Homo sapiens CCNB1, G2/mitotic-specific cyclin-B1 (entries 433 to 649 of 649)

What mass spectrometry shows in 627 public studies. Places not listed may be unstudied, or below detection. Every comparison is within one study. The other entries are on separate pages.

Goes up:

- VZV infection (48 h) vs uninfected — human SK-N-BE2 neuroblastoma cells — 3.5-fold (n=12)
- VZV infection (30 h) vs uninfected — human SK-N-BE2 neuroblastoma cells — 2-fold (n=4)
- MPP8 knockout vs non-targeting control — human SK-N-BE2 neuroblastoma cells expressing Cas9 — 1.6-fold (n=3)
- 500 nM decitabine vs untreated — human SKOV3-IP1 ovarian cancer cells — 2.3-fold (n=3)
- MZ1-resistant vs parental — human SUM159 breast cancer cells — 2-fold (n=4)
- chronic vs acute stimulation at day 6 — in vitro stimulated primary human T cells — 2.8-fold (n=3)
- DON plus prostratin vs untreated — human U1 promonocytic cells latently infected with HIV-1 — 1.5-fold (n=3)
- 10 µM ALGERNON (72 h) vs untreated — human U251 glioblastoma cells — 3-fold (n=3)
- temozolomide for 3 days vs untreated — human U251 glioblastoma cells under continuous temozolomide treatment — 1.6-fold (n=5)
- temozolomide for 6 days vs untreated — human U251 glioblastoma cells under continuous temozolomide treatment — 2.5-fold (n=5)
- temozolomide for 10 days vs untreated — human U251 glioblastoma cells under continuous temozolomide treatment — 1.6-fold (n=5)
- temozolomide for 21 days vs untreated — human U251 glioblastoma cells under continuous temozolomide treatment — 2.5-fold (n=5)
- CPSF6 knockdown vs non-silencing control, both at 32 °C — human U-2 OS osteosarcoma cells — 2.6-fold (n=4)
- 32 °C vs 37 °C in CPSF6 knockdown cells — human U-2 OS osteosarcoma cells — 2.7-fold (n=4)
- H2O2 (60 min) vs untreated — chromatin fraction of human U2OS cells — 1.5-fold (n=4)
- TNF plus Smac mimetic plus IDN-6556 (7 h) vs untreated — culture supernatant of human U937 cells — 2.8-fold (n=4)

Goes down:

- 6 Gy irradiation (48 h) vs untreated, in PBRM1 knockout cells — human 1BR3-hTERT immortalized fibroblasts — 3.2-fold (n=2)
- gemcitabine plus JNK-IN-8 vs gemcitabine alone — human A375 melanoma cells — 2.4-fold (n=3)
- riboflavin-deficient vs 1 µM riboflavin medium, 144 h — human A375 melanoma cells — 4.6-fold (n=5)
- gefitinib (24 h) vs untreated, both with control siRNA — human A431 epidermoid carcinoma cells — 1.3-fold (n=3)
- gefitinib (48 h) vs untreated, both with control siRNA — human A431 epidermoid carcinoma cells — 2-fold (n=3)
- PR8 wild-type influenza A virus infection vs mock — human A549 cells — 3-fold (n=6)
- PR8 virus with NS1 F103/M106 infection vs mock — human A549 cells — 2.8-fold (n=6)
- bleomycin (60 ug/mL, 72 h) vs DMSO control — human A549 lung adenocarcinoma cells — quantified only in DMSO control (n=5)
- dexamethasone (1 µM, 48 h) vs untreated — human A549 lung adenocarcinoma cells — 6.1-fold (n=4)
- influenza A virus infection (18 h) vs mock — human A549 cells — 1.7-fold (n=3)
- tubercidin vs DMSO, SARS-CoV infected — human A549-ACE2 cells — quantified only in SARS-CoV DMSO (n=4)
- doxycycline-induced EWSR1-FLI1 knockdown vs untreated — human A673 Ewing sarcoma cells with doxycycline-inducible EWSR1-FLI1 shRNA — 2.3-fold (n=3)
- 20 µM E2 vs untreated — human BT474 breast cancer cells — 5.8-fold (n=4)
- tazemetostat vs DMSO, wild-type HIV-1 infection — human CD4+ T cells infected in vitro with wild-type HIV-1 — 2.2-fold (n=6)
- doxycycline-induced EWSR1-FLI1 knockdown vs untreated — human CHLA-10 Ewing sarcoma cells with doxycycline-inducible EWSR1-FLI1 shRNA — 2.5-fold (n=3)
- 1 µM Compound X (18 h) vs DMSO vehicle — primary human intrahepatic cholangiocytes grown in culture — 1.6-fold (n=3)
- 3 µM Compound X (18 h) vs DMSO vehicle — primary human intrahepatic cholangiocytes grown in culture — 2.5-fold (n=3)
- neurons vs neural progenitor cells — cortical neurons differentiated from human induced pluripotent stem cells vs neural progenitor cells differentiated from human induced pluripotent stem cells — quantified only in NPC (n=6)
- cortical organoids (IDMA medium) vs undifferentiated iPSCs — 10-week cortical organoids differentiated from human induced pluripotent stem cells vs human induced pluripotent stem cells (UCLiOO017-A-1 line) — quantified only in iPSC (n=3)
- omipalisib vs DMSO — CT5-3hTERT cancer-associated fibroblast spheroids — 2.6-fold (n=3)
- Torin vs DMSO — cultured human cells (FamC set) — 1.9-fold (n=4)
- Torin vs DMSO — cultured human cells (FamB set) — 1.8-fold (n=4)
- Torin plus CK2 inhibitor vs Torin alone — cultured human cells (FamB set) — 1.5-fold (n=4)
- FBL knockdown vs scrambled control, 96 h — cultured human cells — 1.4-fold (n=3)
- 14 days of differentiation (PBS) vs undifferentiated — human neural stem cells differentiated in culture for 14 days vs human neural stem cells in culture — 2-fold (n=3)
- GC7 vs untreated — human DU145 prostate cancer cells — 1.5-fold (n=3)
- embryoid bodies vs iPSCs — embryoid bodies differentiated from human hi12 iPSCs vs human hi12 induced pluripotent stem cells — 1.5-fold (n=3)
- embryoid body differentiation vs undifferentiated stem cells — embryoid bodies differentiated from human H9 embryonic stem cells vs human H9 embryonic stem cells — 1.7-fold (n=3)
- embryoid body differentiation vs undifferentiated stem cells — embryoid bodies differentiated from human HS980 embryonic stem cells vs human HS980 embryonic stem cells — 2.2-fold (n=3)
- orthochromatic stage vs polychromatophilic stage — FACS-sorted erythroid cells from in vitro differentiation of human CD34+ hematopoietic stem and progenitor cells — 4.3-fold (n=4)
- doxycycline-induced EWSR1-FLI1 knockdown vs untreated — human EW-22 Ewing sarcoma cells with doxycycline-inducible EWSR1-FLI1 shRNA — 2.3-fold (n=3)
- doxycycline-induced EWSR1-FLI1 knockdown vs untreated — human EW-24 Ewing sarcoma cells with doxycycline-inducible EWSR1-FLI1 shRNA — 1.5-fold (n=3)
- doxycycline-induced EWSR1-ERG knockdown vs untreated — human EW-3 Ewing sarcoma cells with doxycycline-inducible EWSR1-ERG shRNA — 2.2-fold (n=3)
- doxycycline-induced EWSR1-FLI1 knockdown vs untreated — human EW-7 Ewing sarcoma cells with doxycycline-inducible EWSR1-FLI1 shRNA — 1.9-fold (n=3)
- 5 µM FRB44 vs untreated — patient-derived GNS166 glioma stem cells cultured as adherent neural stem cell cultures — 2.7-fold (n=4)
- 5 µM FRB56 vs untreated — patient-derived GNS166 glioma stem cells cultured as adherent neural stem cell cultures — 3.7-fold (n=4)
- YRDC knockdown vs control knockdown, both in high threonine medium — human GSC456 glioblastoma stem cells — 1.5-fold (n=4)
- TM9SF2 knockdown vs non-targeting shRNA control — human H460 lung cancer cells — 1.6-fold (n=3)
- gefitinib-resistant HCC827/GR vs parental HCC827 — human HCC827 lung adenocarcinoma cells — 7.3-fold (n=3)
- TGFB1 (10 ng/mL, 48 h) vs untreated — human HCCLM3 hepatocellular carcinoma cells — 1.7-fold (n=3)
- miR-195-5p mimic vs negative control mimic — human HCT116 colorectal cancer cells — 3.3-fold (n=3)
- miR-497-5p mimic vs negative control mimic — human HCT116 colorectal cancer cells — 3.2-fold (n=3)
- auxin-induced UPF1 depletion (18 h) vs DMSO — human HCT116 cells with auxin-inducible degron-tagged UPF1 — 1.8-fold (n=5)
- BI03058451 (1 µM, 24 h) vs DMSO — human HEK293 cells — 1.7-fold (n=3)
- cycloheximide (100 µg/ml, 24 h) vs DMSO — human HEK293 cells — 1.4-fold (n=3)
- CC-885 (1 µM, 24 h) vs DMSO — human HEK293 cells — 1.4-fold (n=3)
- cysteine-free medium vs complete medium (24 h) — human HEK293T cells — 1.5-fold (n=4)
- 14 days on 3D PDMS scaffolds vs day 0 — CD34-positive hematopoietic stem cells from mobilized peripheral blood of healthy donors, expanded in vitro — 1.6-fold (n=4)
- day 12 of HC3X differentiation vs day 0 undifferentiated — human induced pluripotent stem cells undergoing hepatogenic differentiation — 8.7-fold (n=4)
- HK83 Δtle5 Δglh vs wild-type HK83, both with A. actinomycetemcomitans JP2 — immortalized human gingival keratinocyte HGEK-16 cells — 2.1-fold (n=6)
- CD44 siRNA knockdown vs control — human Hs578T breast cancer cells — 2.4-fold (n=3)
- RSL3 vs vehicle (DMSO) — human HT-1080 fibrosarcoma cells — 1.8-fold (n=3)
- PHD2 and GSTP1 double knockout vs control — human HT29 colorectal cancer cells — 3.9-fold (n=3)
- 10 mM FAC with copper vs untreated — human Huh7 hepatoma cells — 1.9-fold (n=4)
- 10 mM FAC with copper vs 10 mM FAC alone — human Huh7 hepatoma cells — 2-fold (n=4)
- Zika virus infection vs mock, in empty-vector control cells — human Huh7.5 hepatoma cells transduced with lentivirus — 3.5-fold (n=4)
- dengue virus 2 infection vs mock, in empty-vector control cells — human Huh7.5 hepatoma cells transduced with lentivirus — 1.9-fold (n=5)
- hypoxia (24 h) vs normoxia, both vehicle control — human HUVEC-CS endothelial cells cultured in SILAC medium — 3.1-fold (n=3)
- replicative senescent vs proliferative — NP-40-insoluble fraction of human IMR90 lung fibroblasts — 2.1-fold (n=4)
- replicative senescent vs proliferative, both ATP-supplemented — NP-40-insoluble fraction of human IMR90 lung fibroblasts — 2.4-fold (n=4)
- replicative senescent vs proliferative — NP-40-soluble fraction of human IMR90 lung fibroblasts — 2.6-fold (n=4)
- replicative senescent vs proliferative, both ATP-supplemented — NP-40-soluble fraction of human IMR90 lung fibroblasts — 2-fold (n=4)
- replicative senescent vs proliferative — total lysate of human IMR90 lung fibroblasts — 2.3-fold (n=4)
- Inflachromene (5 days) vs untreated — proliferative early-passage human IMR90 lung fibroblasts — quantified only in untreated (n=3)
- DMAG-17 (3 days) vs untreated — proliferative early-passage human IMR90 lung fibroblasts — 1.7-fold (n=3)
- serum starvation (0.01% FBS, 1 day) vs complete medium — proliferative early-passage human IMR90 lung fibroblasts — 6.9-fold (n=3)
- hydrogen peroxide (2 h, lysed 24 h later) vs untreated — proliferative early-passage human IMR90 lung fibroblasts — 3.5-fold (n=3)
- replicative senescence vs proliferative cells — human IMR90 lung fibroblasts — 2.3-fold (n=4)
- replicative senescence vs proliferative — human IMR90 lung fibroblasts — 1.5-fold (n=4)
- replicative senescence vs proliferative, both treated with 8 uM Bortezomib for 4 h — human IMR90 lung fibroblasts — 1.5-fold (n=4)
- induced hepatocytes vs iPSCs, both control — induced hepatocytes differentiated from human iPSCs in culture vs human induced pluripotent stem cells — quantified only in iPSC control (n=5)
- Ngn2-induced neurons (18 days) vs hiPSCs — human hiPSC-derived Ngn2-induced neurons vs human hiPSCs — 9.4-fold (n=2)
- day 1 vs day 0 of neuronal differentiation — H9 human embryonic stem cells differentiating into induced neurons by NGN2 induction — 1.3-fold (n=2)
- day 2 vs day 0 of neuronal differentiation — H9 human embryonic stem cells differentiating into induced neurons by NGN2 induction — 2.1-fold (n=2)
- day 4 vs day 0 of neuronal differentiation — H9 human embryonic stem cells differentiating into induced neurons by NGN2 induction — 4.6-fold (n=2)
- day 6 vs day 0 of neuronal differentiation — H9 human embryonic stem cells differentiating into induced neurons by NGN2 induction — 4.1-fold (n=2); this study has 3 more such comparisons
- 9 days of differentiation vs undifferentiated iPSCs — human iPSC-derived NGN2-induced glial-free excitatory neurons (igNeurons) differentiated from iPSCs — 50-fold (n=3)
- day 7 of neuronal induction vs undifferentiated iPSCs — human iPSC-derived cells carrying doxycycline-inducible NGN2, cultured feeder-free — quantified only in iPSC (n=3)
- day 14 of neuronal induction vs undifferentiated iPSCs — human iPSC-derived cells carrying doxycycline-inducible NGN2, cultured feeder-free — 15-fold (n=3)
- day 60 vs day 5 of maturation, cTnC D65A mutant — human iPSC-derived cardiomyocytes — quantified only in D65A day 5 (n=3)
- day 17 of differentiation vs day 0 — human induced pluripotent stem cells differentiated into keratinocytes in culture — 7.6-fold (n=5)
- day 3 of neuronal differentiation vs undifferentiated iPSCs — human KOLF2.1J iPSCs differentiated into neurons in culture — 9.1-fold (n=5)
- day 7 of neuronal differentiation vs undifferentiated iPSCs — human KOLF2.1J iPSCs differentiated into neurons in culture — quantified only in day 0 (n=5)
- day 10 of neuronal differentiation vs undifferentiated iPSCs — human KOLF2.1J iPSCs differentiated into neurons in culture — quantified only in day 0 (n=5)
- day 14 of neuronal differentiation vs undifferentiated iPSCs — human KOLF2.1J iPSCs differentiated into neurons in culture — quantified only in day 0 (n=5)
- day 21 of neuronal differentiation vs undifferentiated iPSCs — human KOLF2.1J iPSCs differentiated into neurons in culture — quantified only in day 0 (n=5)
- day 1 vs day 0 of doxycycline-induced NGN3 differentiation — human NGN3-inducible iPSC-derived neurons (NGN3m line) differentiated in culture — 1.7-fold (n=3)
- day 3 vs day 0 of doxycycline-induced NGN3 differentiation — human NGN3-inducible iPSC-derived neurons (NGN3m line) differentiated in culture — 3-fold (n=3)
- day 5 vs day 0 of doxycycline-induced NGN3 differentiation — human NGN3-inducible iPSC-derived neurons (NGN3m line) differentiated in culture — 9.2-fold (n=3)
- day 5 vs day 3 of doxycycline-induced NGN3 differentiation — human NGN3-inducible iPSC-derived neurons (NGN3m line) differentiated in culture — 2.8-fold (n=3)
- day 4 of differentiation vs day 0 iPSCs — human Ff-I01 iPSCs differentiated into hepatocyte-like cells in 2D culture — 4-fold (n=2)
- day 7 of differentiation vs day 0 iPSCs — human Ff-I01 iPSCs differentiated into hepatocyte-like cells in 2D culture — 4.6-fold (n=3)
- day 9 of differentiation vs day 0 iPSCs — human Ff-I01 iPSCs differentiated into hepatocyte-like cells in 2D culture — 3.4-fold (n=3)
- day 11 of differentiation vs day 0 iPSCs — human Ff-I01 iPSCs differentiated into hepatocyte-like cells in 2D culture — 6.4-fold (n=3); this study has 3 more such comparisons
- CTL019 CAR-T cells (3 days) vs no CAR-T cells, non-targeting control — human JeKo-1 mantle cell lymphoma cells with CRISPR activation — 3-fold (n=3)
- pitavastatin (24 h) vs DMSO, in BRAF-inhibitor resistant cells — human K029A melanoma cells — 2.6-fold (n=3)
- pitavastatin (24 h) vs DMSO, in LacZ-expressing cells — chronically BRAF-inhibitor adapted human K029A melanoma cells — 1.8-fold (n=3)
- PMA vs untreated, in SNORD127-inactivated cells — human K562 cells with SNORD127 gene inactivated — 1.7-fold (n=3)
- PMA vs untreated, in SNORD98-inactivated cells — human K562 cells with SNORD98 gene inactivated — 2-fold (n=4)
- PMA vs untreated, in SNORD91A-inactivated cells — human K562 cells with SNORD91A gene inactivated — 3.6-fold (n=4)
- 10 nM R1881 vs ethanol vehicle — human LNCaP cells grown in charcoal-stripped serum medium — 4.7-fold (n=3)
- compound T (48 h) vs DMSO — human LNCaP cells — 3.4-fold (n=3)
- day 15 of differentiation vs day 0, wild type — human LUHMES cells differentiated towards neurons in culture — quantified only in WT day 0 (n=3)
- stimulation (anti-CD3/CD28, IL-12, IL-18, 18 h) vs IL-2 only — IL-2 expanded human MAIT cells isolated from blood and cultured — 4-fold (n=4)
- TGF-β1 (10 days) vs untreated — human MCF10A cells — 1.7-fold (n=2)
- STARD7 shRNA knockdown vs control shRNA — human MCF7 breast cancer cells — 7.6-fold (n=3)
- long-term estrogen-deprived (LTED) cells in their own estrogen-free medium vs parental cells in normal medium — human MCF7 breast cancer cells — 1.9-fold (n=3)
- tamoxifen-resistant (TAMR) cells with 4-hydroxytamoxifen vs parental cells in normal medium — human MCF7 breast cancer cells — 1.8-fold (n=3)
- long-term estrogen deprivation vs parental regular medium — human MCF7 breast cancer cells — 1.8-fold (n=3)
- CD44 siRNA knockdown vs control — human MDA-MB-231 breast cancer cells — 1.4-fold (n=3)
- palbociclib (7 days) vs DMSO, in serum-containing medium — human MDA-MB-231 breast cancer cells — 3.5-fold (n=2)
- palbociclib (7 days) vs DMSO, serum-free medium for the last 24 h — human MDA-MB-231 breast cancer cells — 3.1-fold (n=3)
- radioresistant vs parental (radiosensitive) — human MDA-MB-231 triple-negative breast cancer cells — 2.3-fold (n=3)
- doxycycline-induced CTTN knockdown vs uninduced — Mel-167 circulating melanoma tumor cell line with doxycycline-inducible CTTN shRNA — 4.4-fold (n=3)
- doxycycline-induced EWSR1-FLI1 knockdown vs untreated — human MHH-ES-1 Ewing sarcoma cells with doxycycline-inducible EWSR1-FLI1 shRNA — 3.7-fold (n=3)
- JPH203 vs untreated — human MIA PaCa-2 pancreatic cancer cells — 1.9-fold (n=3)
- palbociclib (24 h) vs DMSO — human MM.1S multiple myeloma cells — 2.7-fold (n=2)
- YKL-06-102 (24 h) vs DMSO — human MM.1S multiple myeloma cells — 2.2-fold (n=2)
- E14 (1 µM, 18 h) vs DMSO — human MM.1S multiple myeloma cells — 1.7-fold (n=4)
- PMA vs untreated — human MO3.13 oligodendroglial cell line — 1.8-fold (n=3)
- PROTAC 43 (100 nM, 5 h) vs DMSO — human MV4-11 leukemia cells — 1.9-fold (n=4)
- PROTAC 5a1 plus PROTAC 43 (100 nM each, 5 h) vs DMSO — human MV4-11 leukemia cells — 1.9-fold (n=4)
- ALKAL2 with lorlatinib vs ALKAL2 alone, 24 h — human NB1 neuroblastoma cells — 2.4-fold (n=2)
- IFN-γ (24 h) vs no IFN-γ, both with negative control siRNA — human NCI-H1944 lung adenocarcinoma cells — 1.4-fold (n=3)
- IFN-γ (48 h) vs no IFN-γ, both with negative control siRNA — human NCI-H1944 lung adenocarcinoma cells — 1.4-fold (n=3)
- IFN-γ (24 h) vs no IFN-γ, both with PTP4A1 siRNA — human NCI-H1944 lung adenocarcinoma cells — 1.5-fold (n=3)
- IFN-γ (48 h) vs no IFN-γ, both with PTP4A1 siRNA — human NCI-H1944 lung adenocarcinoma cells — 1.8-fold (n=3)
- compound T (48 h) vs DMSO — human NCI-H660 cells — 1.7-fold (n=3)
- day 21 neural stem cells vs day 0 iPSCs — 3D neural stem cell spheroids derived from human SBAD2 iPSCs by neural induction vs human SBAD2 induced pluripotent stem cells — 2.2-fold (n=5)
- doxycycline-induced CDS2 knockout vs DMSO vehicle — human OMM2.5 uveal melanoma cells expressing Cas9 with a doxycycline-inducible CDS2 sgRNA — 3.5-fold (n=3)
- RMC-7977 (24 h) vs DMSO — human PANC-1 pancreatic cancer cells — 2.5-fold (n=3)
- RMC-7977 (168 h) vs DMSO — human PANC-1 pancreatic cancer cells — 2.6-fold (n=3)
- sotorasib (3 days) vs DMSO — human pancreatic ductal adenocarcinoma cells — 1.9-fold (n=3)
- sotorasib (5 days) vs DMSO — human pancreatic ductal adenocarcinoma cells — 2.4-fold (n=3)
- day 59 duct-like organoids vs day 13 pancreatic progenitors — pancreatic cells differentiated in vitro from human embryonic stem cell line HUES8 — 2.4-fold (n=3)
- compound T (48 h) vs DMSO — human PC3 cells — 3.9-fold (n=3)
- β-boswellic acid (50 µM, 48 h) vs untreated — human PC-3 prostate cancer cells — 2-fold (n=3)
- ZNF217 knockout vs wild type — human RC-K8 lymphoma cell clones — 1.6-fold (n=4)
- day 3 vs day 0 of neuronal induction, 2D culture — human ReNcell neural stem cells differentiated into neurons — 120-fold (n=2)
- day 8 vs day 0 of neuronal induction, 2D culture — human ReNcell neural stem cells differentiated into neurons — 12-fold (n=2)
- day 18 vs day 0 of neuronal induction, 2D culture — human ReNcell neural stem cells differentiated into neurons — 5.7-fold (n=2)
- day 3 vs day 0 of neuronal induction, 3D culture — human ReNcell neural stem cells differentiated into neurons — 4.4-fold (n=2); this study has 2 more such comparisons
- differentiated vs undifferentiated, wild type — human SH-SY5Y neuroblastoma cells — 1.6-fold (n=3)
- FT671 vs DMSO, undifferentiated — human SH-SY5Y neuroblastoma cells — 2.3-fold (n=3)
- differentiation for 10 days vs undifferentiated, wild type — human SH-SY5Y neuroblastoma cells — 13-fold (n=3)
- doxycycline-induced EWSR1-FLI1 knockdown vs untreated — human SK-ES-1 Ewing sarcoma cells with doxycycline-inducible EWSR1-FLI1 shRNA — 1.8-fold (n=3)
- VZV infection (22 h) vs uninfected — human SK-N-BE2 neuroblastoma cells — 2.3-fold (n=4)
- 4 days vs 0 min of differentiation — human pluripotent stem cells differentiating into cerebral organoids — 1.5-fold (n=4)
- 8 days vs 0 min of differentiation — human pluripotent stem cells differentiating into cerebral organoids — 1.7-fold (n=4)
- DOT1L inhibitor plus EZH2 inhibitor vs DMSO — human SU-DHL-6 diffuse large B cell lymphoma cells — 1.8-fold (n=4)
- FB23-2 (8 µM, 24 h) vs DMSO — patient-derived SU-DIPGXIII diffuse midline glioma cells — quantified only in DMSO control (n=3)
- acidic pH 6.4 vs pH 7.4, both in hypoxia — human SW1222 colorectal cancer cells — 2.1-fold (n=3)
- miR-497-5p mimic vs negative control mimic — human SW480 colorectal cancer cells — 1.6-fold (n=3)
- Pladienolide B (1.5 nM, 48 h) vs untreated — human SW620 colorectal adenocarcinoma cells — 1.4-fold (n=3)
- day 60 vs day 40 — intact dorsal forebrain-enriched telencephalic organoids grown from human H9 embryonic stem cells — 1.5-fold (n=3)
- day 90 vs day 60 — intact dorsal forebrain-enriched telencephalic organoids grown from human H9 embryonic stem cells — 1.4-fold (n=3)
- PMA-differentiated M0 macrophages vs undifferentiated THP-1 monocytes — PMA-differentiated human THP-1 macrophages vs human THP-1 cells — quantified only in THP-1 monocytes (n=3)
- 2% DMSO vs N2B27 medium without DMSO — human naive pluripotent stem cells differentiated in 2D culture toward trophectoderm — 1.9-fold
- Nutlin-3a (24 h) vs DMSO, in parental cells — human U2OS osteosarcoma cells — 5.7-fold (n=10)
- Nutlin-3a (24 h) vs DMSO, in RFX7 knock-out cells — human U2OS osteosarcoma cells — 6.1-fold (n=10)
- TBXT-inhibiting DARPin D4 vs control DARPin E3_5, both with non-targeting sgRNA — human UM-Chor1 chordoma cells expressing Cas9 — 3.3-fold (n=3)
- TBXT-inhibiting DARPin D4 vs control DARPin E3_5, both with IGFBP3 knockout — human UM-Chor1 chordoma cells expressing Cas9 — 5.5-fold (n=3)
- 1 nM R1881 for 28 h vs DMSO — human VCaP prostate cancer cells after 2 days in hormone-deprived medium — 2.6-fold (n=3)
- 100 mM ethanol for 48 h vs untreated — human VL-17A cells (HepG2 derivative overexpressing alcohol dehydrogenase and CYP2E1) — 2.4-fold (n=5)

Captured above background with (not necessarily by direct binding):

- CD9-TurboID vs cytosolic TurboID, 60 min biotin — streptavidin pull-downs of biotinylated proteins from CD9-knockout human A549 lung epithelial cells — 3.2-fold (n=3)
- CD9-TurboID vs cytosolic TurboID, 240 min biotin — streptavidin pull-downs of biotinylated proteins from CD9-knockout human A549 lung epithelial cells — 5.2-fold (n=3)
- BioID2-CRBN pull-down vs control — streptavidin pull-downs of biotinylated proteins from cultured human epithelial cells expressing BioID2 constructs — 4-fold (n=5)
- biotin labeling vs no biotin, both after bafilomycin A1 pretreatment — streptavidin pull-downs from human cells expressing miniTurbo-OPTN-GFP — 4-fold (n=4)
- IQGAP3 promoter region 1 DNA pull-down vs control pull-down — biotinylated DNA pull-downs from nuclear extracts of human glioblastoma stem cells — 5.1-fold (n=2)
- IQGAP3 promoter region 2 DNA pull-down vs control pull-down — biotinylated DNA pull-downs from nuclear extracts of human glioblastoma stem cells — 6.5-fold (n=2)
- RNPS1 C-terminal deletion-TurboID vs NLS-TurboID control — streptavidin pull-downs of biotinylated proteins from human HEK293 Flp-In T-REx cells expressing FLAG-TurboID constructs — quantified only in RNPS1 DelC (n=4)
- RNPS1 RRM-TurboID vs NLS-TurboID control — streptavidin pull-downs of biotinylated proteins from human HEK293 Flp-In T-REx cells expressing FLAG-TurboID constructs — quantified only in RNPS1 RRM (n=4)
- BioID2-RPA3 pull-down vs parental cells without bait, untreated — streptavidin pull-downs of biotinylated proteins from human HEK293 Flp-In T-REx cells — quantified only in RPA3 untreated (n=3)
- EHMT2-BirA*Flag pull-down vs BirA*Flag alone — streptavidin pull-downs from human HEK293 cells — 4.2-fold (n=3)
- anti-CCT3 IP vs mock IgG IP, cytoplasmic fraction — pull-downs from the cytoplasmic fraction of DSP-crosslinked human HEK293-F cells — quantified only in cytoplasm CCT3 (n=4)
- anti-CCT3 IP vs mock IgG IP, nuclear fraction — pull-downs from the nuclear fraction of DSP-crosslinked human HEK293-F cells — quantified only in nucleus CCT3 (n=4)
- TurboID-RNF10 (24 h) pull-down vs TurboID-eGFP (6 h induction) pull-down — streptavidin pull-downs of biotinylated proteins from human HEK293 Flp-In cells expressing TurboID-RNF10 vs streptavidin pull-downs of biotinylated proteins from human HEK293 Flp-In cells expressing TurboID-eGFP — 2.2-fold (n=3)
- miniTurbo-CSNK1G1 (30 min biotin) vs miniTurbo-V5 alone (60 min biotin) — streptavidin pull-downs from human HEK293T cells — quantified only in CK1γ1 bait (n=3)
- TurboID::SQSTM1 pull-down vs TurboID alone — streptavidin pull-downs of biotinylated proteins from human HEK-293T cells transduced with lentiviral constructs — 2.7-fold (n=4)
- NUDT5-3xFlag pull-down vs untagged control pull-down — anti-FLAG pull-downs from human HEK293T cells — 2.1-fold (n=3, technical repeats)
- NUDT5 Y74F-3xFlag pull-down vs untagged control pull-down — anti-FLAG pull-downs from human HEK293T cells — 2.9-fold (n=3, technical repeats)
- TurboID-TRIM52 pull-down vs TurboID-EGFP pull-down, both untreated — streptavidin pull-downs of biotinylated proteins from human RKO cells expressing TurboID-TRIM52 vs streptavidin pull-downs of biotinylated proteins from human RKO cells expressing TurboID-EGFP — 2.4-fold (n=3)

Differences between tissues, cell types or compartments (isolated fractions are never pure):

- nucleus vs cytoplasm in mock-infected cells — Homo sapiens cultured cells — 1.9-fold higher (n=4)
- embryonic stem cells vs foreskin fibroblasts — Homo sapiens — quantified only in hESCs (n=3)
- fibroblasts vs iPSCs — Homo sapiens — 5.3-fold lower (n=3)
- foreskin fibroblasts vs H9 embryonic stem cells — Homo sapiens — 3.4-fold lower (n=3)
- foreskin fibroblasts vs HS980 embryonic stem cells — Homo sapiens — 2.5-fold lower (n=3)
- immortalized HCMEC/D3 cells vs primary HBMVEC — Homo sapiens — 4.3-fold higher (n=3)
- nuclear fraction vs cytoplasmic fraction — Homo sapiens HEK293F cells — 2-fold lower (n=4)
- HepG2 cells vs PH5CH hepatocytes — Homo sapiens — 4.2-fold lower (n=3)
- HT-29 cells vs iPSCs — Homo sapiens — 1.9-fold lower (n=3)
- Huh-7 Lunet hepatoma cells vs HEK293 cells — Homo sapiens — 1.7-fold lower (n=4)
- HUVECs vs iPSCs — Homo sapiens — 10-fold lower (n=3)
- hiPS cells vs HEK293 cells, both carrying inducible KRAB-dCas9 — Homo sapiens — 2.7-fold higher (n=3)
- nucleus vs whole cell input — human neural stem cells — 2.3-fold higher (n=4)
- nucleus vs cytosol — human neural stem cells — 3.9-fold higher (n=4)
- RKO cells vs iPSCs — Homo sapiens — 1.9-fold lower (n=3)

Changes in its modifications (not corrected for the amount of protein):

- K190 acetylation (P14635): MS-275 (3 µM, 24 h) vs untreated — human HAP1 cells — 1.9-fold higher (n=3)
- K25 acetylation (P14635): HDAC3 knockout with catalytically inactive HDAC3 vs wild type — human HAP1 cells — 1.4-fold higher (n=3)
- S53 phosphorylation (P14635): 10% serum (10 min) vs untreated — human BT-474 cells — 5.9-fold lower (n=4)
- S53 phosphorylation (P14635): 10% serum (10 min) vs untreated — human DLD-1 cells — 4.9-fold lower (n=4)